Title: METTL18, Histidine protein methyltransferase 1 homolog, Homo sapiens

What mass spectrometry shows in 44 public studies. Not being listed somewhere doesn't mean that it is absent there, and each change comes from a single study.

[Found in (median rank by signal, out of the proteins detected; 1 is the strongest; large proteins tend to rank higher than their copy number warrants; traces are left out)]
- melanoma	no. 2800 of 7300 (1 study)
- K029A cells	no. 2900 of 6300 (1 study)
- OPM-2 cells	no. 3400 of 8100 (1 study)
- NCI-H929 cells	no. 3900 of 8500 (1 study)
- U1 cells (Homo sapiens with Human immunodeficiency virus 1)	no. 3500 of 6400 (1 study)
- THP-1 macrophages	no. 3300 of 5500 (1 study)
- K562 cells	no. 3800 of 6900 (3 studies, 2400 to 4900)
- LP-1 cells	no. 4200 of 8100 (1 study)
- MM.1S cells	no. 4300 of 8300 (1 study)
- CD4+CCR6+ T cells	no. 3300 of 5000 (1 study)
- embryonic stem cells	no. 4500 of 8900 (1 study)
- JJN-3 cells	no. 4500 of 8400 (1 study)
- embryoid bodies	no. 5000 of 9500 (1 study)
- MEL202 R625G-DEG cells	no. 4700 of 7900 (1 study)
- induced pluripotent stem cells	no. 5000 of 8800 (4 studies, 4300 to 5500)
- MCF7 cells	no. 5000 of 8600 (1 study)
- Jurkat cells	no. 4900 of 8100 (2 studies, 4800 to 5000)
- Calu-3 cells (Homo sapiens with Severe acute respiratory syndrome coronavirus 2)	no. 4700 of 7400 (1 study)
- SNU-C5 cells	no. 5000 of 8000 (1 study)
- RKO cells	no. 4800 of 7300 (1 study)
- A375 cells	no. 5400 of 9000 (1 study)
- SNU-C5 cells (Homo sapiens with Escherichia coli)	no. 5500 of 9100 (1 study)
- HCT116 cells	no. 5300 of 8700 (3 studies, 5100 to 5800)
- BT-474 cells	no. 5100 of 7700 (2 studies, 3700 to 6400)
- foreskin fibroblasts	no. 5500 of 8800 (1 study)
- U2OS cells	no. 5500 of 8700 (1 study)
- KCNR cells	no. 5600 of 8700 (1 study)
- lymphoma cell lines	no. 5700 of 9100 (1 study)
- MCF7 and T47D cells	no. 5200 of 7400 (1 study)
- LNCaP cells	no. 5700 of 8800 (1 study)
- Mast97 cells	no. 5700 of 8700 (1 study)
- lung	no. 6200 of 9800 (2 studies, 5600 to 6700)
- SH-SY5Y cells	no. 5800 of 8400 (1 study)
- LS180 cells	no. 6700 of 11000 (1 study)

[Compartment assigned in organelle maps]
- nucleus	NCI-H1568 cells, NCI-H1975 cells, NCI-H2009 cells, NCI-H727 cells, Flp-In 293 cells

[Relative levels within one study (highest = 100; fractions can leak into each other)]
- HCC1599 cells 100, BT-549 cells 81, HCC1937 cells 75, MDA-MB-453 cells 73, down to SUM185PE cells 53

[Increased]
- secreted proteins in conditioned medium of cultured human cells; STM METTL3 inhibitor vs DMSO: 1.9× (n=4)
- human induced pluripotent stem cells 201B7 vs human dermal fibroblasts HDF1388 in culture; iPSC 201B7 vs parental dermal fibroblasts: quantified only in iPSC (n=3)
- human MCF10A cells; TGF-β1 (10 days) vs untreated: 1.3× (n=2)
- human U1 promonocytic cells latently infected with HIV-1; DON vs untreated: 1.8× (n=3)
- human U1 promonocytic cells latently infected with HIV-1; DON plus prostratin vs untreated: 1.8× (n=3)
- human U937 promonocytic cells; DON vs untreated: 1.7× (n=3)
- human U937 promonocytic cells; DON plus prostratin vs untreated: 1.7× (n=3)

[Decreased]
- H9 human embryonic stem cells differentiating into induced neurons by NGN2 induction; day 8 vs day 0 of neuronal differentiation: 1.5× (n=2)
- H9 human embryonic stem cells differentiating into induced neurons by NGN2 induction; day 10 vs day 0 of neuronal differentiation: 1.4× (n=2)
- human KOLF2.1J iPSCs differentiated into neurons in culture; day 7 of neuronal differentiation vs undifferentiated iPSCs: 2.8× (n=5)
- human KOLF2.1J iPSCs differentiated into neurons in culture; day 10 of neuronal differentiation vs undifferentiated iPSCs: 2.6× (n=5)
- human KOLF2.1J iPSCs differentiated into neurons in culture; day 14 of neuronal differentiation vs undifferentiated iPSCs: 3.3× (n=5)
- human KOLF2.1J iPSCs differentiated into neurons in culture; day 21 of neuronal differentiation vs undifferentiated iPSCs: 3.9× (n=5)
- human KOLF2.1J iPSCs differentiated into neurons in culture; day 28 of neuronal differentiation vs undifferentiated iPSCs: 3.9× (n=5)
- human Ff-I01 iPSCs differentiated into hepatocyte-like cells in 2D culture; day 7 of differentiation vs day 0 iPSCs: 2× (n=3)
- human Ff-I01 iPSCs differentiated into hepatocyte-like cells in 2D culture; day 9 of differentiation vs day 0 iPSCs: 2.4× (n=3)
- human Ff-I01 iPSCs differentiated into hepatocyte-like cells in 2D culture; day 11 of differentiation vs day 0 iPSCs: 2.5× (n=3)
- human Ff-I01 iPSCs differentiated into hepatocyte-like cells in 2D culture; day 13 of differentiation vs day 0 iPSCs: 2.6× (n=3); this study has 2 more such comparisons

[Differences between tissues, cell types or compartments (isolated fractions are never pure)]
- Homo sapiens CD4+ T cells; nucleus vs cytosol, resting cells: 1.7× lower (n=3)
- Homo sapiens CD4+ T cells; membrane/organelle fraction vs cytosol, resting cells: 1.8× lower (n=3)
- Homo sapiens; foreskin fibroblasts vs HS980 embryonic stem cells: 1.6× lower (n=3)

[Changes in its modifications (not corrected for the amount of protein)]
- S49 phosphorylation (O95568): human BL-2 Burkitt lymphoma cells; 30 min anti-IgM stimulation vs unstimulated, both with DMSO solvent: 1.7× higher (n=2)
- S49 phosphorylation (O95568): human DLD-1 cells; 10% serum (10 min) vs untreated: 4.5× higher (n=4)
- S49 phosphorylation (O95568): human HaCaT cells; 10% serum (10 min) vs untreated: 4.2× higher (n=4)
- S49 phosphorylation (O95568): human SU-DHL-4 cells; additional 10% serum (10 min) vs untreated: 3.3× higher (n=4)